**GLYMA_17G208200 (DUF642 domain-containing protein), Glycine max**

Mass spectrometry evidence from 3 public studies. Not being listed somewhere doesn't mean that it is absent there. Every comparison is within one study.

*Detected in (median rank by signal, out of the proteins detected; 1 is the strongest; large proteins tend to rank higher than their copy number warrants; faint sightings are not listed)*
- root	no. 330 of 5500 (1 study)
- leaf (Glycine max with Tetranychus urticae)	no. 330 of 840 (1 study)
- leaf	no. 2200 of 4000 (2 studies, 230 to 4200)

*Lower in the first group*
- Tetranychus urticae infestation (21 days) vs not infested [leaves of soybean plants (Glycine max)]: 4.2x (n=3)